## Carboxypeptidase vitellogenic like (CPVL), Equus caballus

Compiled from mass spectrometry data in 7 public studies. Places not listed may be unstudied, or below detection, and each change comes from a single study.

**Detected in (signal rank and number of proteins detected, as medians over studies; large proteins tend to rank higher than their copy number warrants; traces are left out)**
endometrium — rank 370 of 2000 (1 study)
common digital extensor tendon — rank 1200 of 3800 (1 study)
superficial digital flexor tendon — rank 1400 of 4600 (1 study)
deep digital flexor tendon — rank 1300 of 3900 (1 study)
myofibroblasts — rank 1400 of 3200 (1 study)
articular cartilage — rank 1700 of 3000 (1 study)
right atrium — rank 2200 of 3900 (2 studies, 2000 to 2500)
left atrium — rank 2100 of 3100 (3 studies, 1300 to 2600)
right ventricle — rank 2600 of 4600 (1 study)
left ventricle — rank 2600 of 4500 (1 study)